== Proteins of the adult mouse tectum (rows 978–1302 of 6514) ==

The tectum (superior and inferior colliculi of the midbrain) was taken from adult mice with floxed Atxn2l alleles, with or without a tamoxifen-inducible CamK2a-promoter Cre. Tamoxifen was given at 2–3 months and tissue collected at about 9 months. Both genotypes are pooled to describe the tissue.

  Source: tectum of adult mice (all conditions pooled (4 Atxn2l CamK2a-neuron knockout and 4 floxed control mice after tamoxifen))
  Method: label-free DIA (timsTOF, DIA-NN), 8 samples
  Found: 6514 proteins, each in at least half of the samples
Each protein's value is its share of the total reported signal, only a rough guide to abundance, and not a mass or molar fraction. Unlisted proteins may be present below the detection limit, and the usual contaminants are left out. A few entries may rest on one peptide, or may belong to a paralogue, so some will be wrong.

978. ANXA7; 0.02%
979. PRPSAP1; 0.02%
980. KLC2; 0.02%
981. KIF2A; 0.02%
982. ARHGAP1; 0.02%
983. TAGLN; 0.02%
984. NSFL1C; 0.019%
985. RPN2; 0.019%
986. CHP1; 0.019%
987. NUTF2; 0.019%
988. CIRBP; 0.019%
989. POR; 0.019%
990. CSDE1; 0.019%
991. TECR; 0.019%
992. LONP1; 0.019%
993. U2AF2; 0.019%
994. EIF2S1; 0.019%
995. PACS2; 0.019%
996. TOLLIP; 0.019%
997. PSMD3; 0.019%
998. AP1M1; 0.019%
999. FKBP3; 0.019%
1000. VPS45; 0.019%
1001. CAPRIN1; 0.019%
1002. AP3D1; 0.019%
1003. SYT7; 0.019%
1004. CNTN2; 0.019%
1005. SAFB; 0.019%
1006. KCTD16; 0.019%
1007. PRDX2; 0.019%
1008. COX7C; 0.019%
1009. SEPTIN6; 0.019%
1010. ALDH1A1; 0.019%
1011. MACF1; 0.019%
1012. ESD; 0.019%
1013. MYO6; 0.019%
1014. MESD; 0.019%
1015. CRK; 0.019%
1016. SPARC; 0.019%
1017. UBA3; 0.019%
1018. INPP4A; 0.019%
1019. fam177a1 Family with sequence similarity 177 member A1; 0.018%
1020. GMPR; 0.018%
1021. PDCD5; 0.018%
1022. TXN2; 0.018%
1023. PFDN1; 0.018%
1024. PPP5C; 0.018%
1025. MINDY2; 0.018%
1026. HOOK3; 0.018%
1027. CALB1; 0.018%
1028. MAPK10; 0.018%
1029. GPRC5B; 0.018%
1030. PRRT3; 0.018%
1031. NOP58; 0.018%
1032. ENSA; 0.018%
1033. FSD1; 0.018%
1034. RPS15; 0.018%
1035. RPS21; 0.018%
1036. PPP2R5E; 0.018%
1037. GLRX3; 0.018%
1038. HPCAL4; 0.018%
1039. PPFIA3; 0.018%
1040. CKMT1B; 0.018%
1041. EIF3D; 0.018%
1042. GGT7; 0.018%
1043. C2CD2L; 0.018%
1044. OXR1; 0.018%
1045. SCN2A; 0.018%
1046. UBQLN2; 0.018%
1047. PABPC1; 0.018%
1048. SOGA3; 0.018%
1049. BROX; 0.018%, detected in 7 of 8
1050. CLINT1; 0.018%
1051. CORO2B; 0.018%
1052. SLC25A13; 0.018%
1053. SIK3; 0.018%
1054. PHB1; 0.018%
1055. LANCL2; 0.018%
1056. LRPPRC; 0.018%
1057. PPP6R2; 0.018%
1058. PRPSAP2; 0.018%
1059. MTAP; 0.018%
1060. PPP1R1B; 0.018%
1061. BAIAP2; 0.018%
1062. EIF4E; 0.018%
1063. PTPRN; 0.018%
1064. KIF1A; 0.017%
1065. SNCB; 0.017%
1066. NDUFA10; 0.017%
1067. HSPA2; 0.017%
1068. ADK; 0.017%
1069. TPP2; 0.017%
1070. STX6; 0.017%
1071. GRM3; 0.017%
1072. FABP3; 0.017%
1073. PSMB5; 0.017%
1074. FXR2; 0.017%
1075. MYH14; 0.017%
1076. PSD3; 0.017%
1077. UBE2I; 0.017%
1078. RAB11B; 0.017%
1079. CKAP5; 0.017%
1080. NPTN; 0.017%
1081. TPPP3; 0.017%
1082. PSMC1; 0.017%
1083. MYCBP2; 0.017%
1084. SNTA1; 0.017%
1085. MADD; 0.017%
1086. RARS1; 0.017%
1087. RBMX; 0.017%
1088. MRAS; 0.017%
1089. ERMN; 0.017%
1090. MAPRE1; 0.017%
1091. LYPLA2; 0.017%
1092. APPL1; 0.017%
1093. CSPG5; 0.017%
1094. SEC31A; 0.017%
1095. BRSK1; 0.017%
1096. HINT1; 0.017%
1097. ANP32B; 0.017%, detected in 7 of 8
1098. SNRPD1; 0.016%
1099. DCUN1D1; 0.016%
1100. LAMP1; 0.016%
1101. FLNA; 0.016%
1102. PSMB3; 0.016%
1103. NDUFS7; 0.016%
1104. VTI1A; 0.016%
1105. AGPAT3; 0.016%
1106. PHF5A; 0.016%
1107. PPT1; 0.016%
1108. SNX1; 0.016%
1109. CRIP1; 0.016%
1110. SFXN1; 0.016%
1111. LLGL1; 0.016%
1112. LMNB2; 0.016%
1113. ACTR10; 0.016%
1114. PCLO; 0.016%
1115. DNM2; 0.016%
1116. HSD17B4; 0.016%
1117. IST1; 0.016%
1118. SMS; 0.016%
1119. EIF4B; 0.016%
1120. RAB23; 0.016%
1121. BECN1; 0.016%
1122. RHEB; 0.016%
1123. ARHGAP44; 0.016%
1124. ETF1; 0.016%
1125. CIT; 0.016%
1126. PSMD7; 0.016%
1127. OSBPL1A; 0.016%
1128. RTRAF; 0.016%
1129. PFDN5; 0.016%
1130. RRBP1; 0.016%
1131. GABRA1; 0.016%
1132. VPS16; 0.016%
1133. SLC8A1; 0.016%
1134. PSMB4; 0.016%
1135. EIF3A; 0.016%
1136. LRRC57; 0.016%
1137. RUVBL2; 0.016%
1138. ABLIM2; 0.016%
1139. EIF3I; 0.016%
1140. CNN3; 0.016%
1141. DIRAS1; 0.016%
1142. SNX4; 0.016%
1143. ENOPH1; 0.016%
1144. EHD3; 0.016%
1145. ALYREF; 0.016%
1146. FKBP2; 0.016%
1147. GARS1; 0.016%
1148. PSME2; 0.016%
1149. NPTX1; 0.016%
1150. TMPO; 0.016%
1151. RAP2A; 0.015%
1152. GSK3B; 0.015%
1153. EEF1B2; 0.015%
1154. POLR2M; 0.015%
1155. FAM98B; 0.015%
1156. COPS7A; 0.015%
1157. NADK2; 0.015%
1158. COQ9; 0.015%
1159. MAT2B; 0.015%
1160. MTX3; 0.015%
1161. GRIA2; 0.015%
1162. ADD3; 0.015%
1163. ADGRL1; 0.015%
1164. NOP56; 0.015%
1165. HAS1; 0.015%, detected in 7 of 8
1166. CD47; 0.015%
1167. PDIA4; 0.015%
1168. BRSK2; 0.015%
1169. CYGB; 0.015%
1170. EIF4A3; 0.015%
1171. KPNA4; 0.015%
1172. DDX17; 0.015%
1173. MACROD1; 0.015%
1174. PLPBP; 0.015%
1175. SNX12; 0.015%
1176. AK3; 0.015%
1177. VTA1; 0.015%
1178. CTNND2; 0.015%
1179. SNCG; 0.015%, detected in 7 of 8
1180. MTHFD1; 0.015%
1181. WDR13; 0.015%
1182. SRP72; 0.015%
1183. EPN2; 0.015%
1184. ABCF2; 0.015%
1185. FKBP8; 0.015%
1186. CLDN11; 0.015%
1187. CAMK1D; 0.015%
1188. PDE4B; 0.015%
1189. NCAN; 0.015%
1190. PACSIN2; 0.015%
1191. BLVRA; 0.015%
1192. GPX4; 0.015%
1193. CLIP2; 0.015%
1194. DBT; 0.015%
1195. CNDP2; 0.015%
1196. TMED10; 0.015%
1197. SNX2; 0.015%
1198. BTF3L4; 0.015%
1199. SLC2A1; 0.015%
1200. NDUFS3; 0.015%
1201. UFD1; 0.015%
1202. DDX5; 0.015%
1203. PRUNE2; 0.014%
1204. LINGO1; 0.014%
1205. BCKDHA; 0.014%
1206. TRIM9; 0.014%
1207. PSMD9; 0.014%
1208. PSPC1; 0.014%
1209. CSK; 0.014%
1210. APBA1; 0.014%
1211. PTRH2; 0.014%
1212. EMD; 0.014%
1213. PIP4K2A; 0.014%
1214. PLCL1; 0.014%
1215. EXOC7; 0.014%
1216. RAB8B; 0.014%
1217. RIMS1; 0.014%
1218. SRPRB; 0.014%
1219. SCAMP3; 0.014%, detected in 7 of 8
1220. AMT; 0.014%
1221. SH3GL3; 0.014%
1222. GET3; 0.014%
1223. RAP2B; 0.014%
1224. SLC25A25; 0.014%
1225. MPP2; 0.014%
1226. DLG2; 0.014%
1227. ADAP1; 0.014%
1228. RHOT1; 0.014%
1229. TRIM3; 0.014%
1230. PSMD13; 0.014%
1231. RPL14; 0.014%
1232. WDR47; 0.014%
1233. SRSF7; 0.014%
1234. VPS33A; 0.014%
1235. SH3BGRL3; 0.014%
1236. SBF1; 0.014%
1237. STMN2; 0.014%
1238. TIMM8A; 0.014%
1239. ALDH7A1; 0.014%
1240. FN3K; 0.014%
1241. CLCN3; 0.014%
1242. CSNK2A1; 0.014%
1243. DST; 0.014%
1244. TIMM44; 0.014%
1245. ADCY5; 0.014%
1246. NAP1L4; 0.014%
1247. USO1; 0.014%
1248. MRPL16; 0.014%, detected in 4 of 8
1249. PLCB4; 0.014%
1250. TIPRL; 0.014%
1251. OSBP; 0.014%
1252. NDUFB7; 0.014%
1253. EEF1D; 0.014%
1254. GNG11; 0.014%
1255. METAP2; 0.014%
1256. PCYT2; 0.014%
1257. STX7; 0.014%
1258. DYNC1I2; 0.014%
1259. WNK1; 0.014%
1260. CUL3; 0.014%
1261. PRKCSH; 0.014%
1262. ARFGAP1; 0.014%
1263. CALU; 0.014%
1264. SH3BGRL; 0.014%
1265. MAPK8IP3; 0.014%
1266. WDR37; 0.014%
1267. HMOX2; 0.014%
1268. RASGRF2; 0.014%
1269. OXSR1; 0.014%
1270. BANF1; 0.014%
1271. ITIH3; 0.013%
1272. FNBP1; 0.013%
1273. CUL1; 0.013%
1274. CCDC88A; 0.013%
1275. SLC27A4; 0.013%
1276. CSE1L; 0.013%
1277. NCEH1; 0.013%
1278. RASAL1; 0.013%
1279. PPIF; 0.013%, detected in 7 of 8
1280. SHMT2; 0.013%
1281. SLC32A1; 0.013%
1282. PURB; 0.013%
1283. EIF2S3; 0.013%
1284. TPM2; 0.013%
1285. SEC61B; 0.013%
1286. HSD17B10; 0.013%
1287. EIF5; 0.013%
1288. HDAC11; 0.013%
1289. CDC42EP4; 0.013%
1290. SMAP1; 0.013%
1291. ALDH4A1; 0.013%
1292. PCK2; 0.013%
1293. ADSS1; 0.013%
1294. SLC30A9; 0.013%
1295. ILF3; 0.013%
1296. ABHD12; 0.013%
1297. QKI; 0.013%
1298. CAB39; 0.013%
1299. SACM1L; 0.013%
1300. ACAA1; 0.013%
1301. DDAH2; 0.013%
1302. TOMM34; 0.013%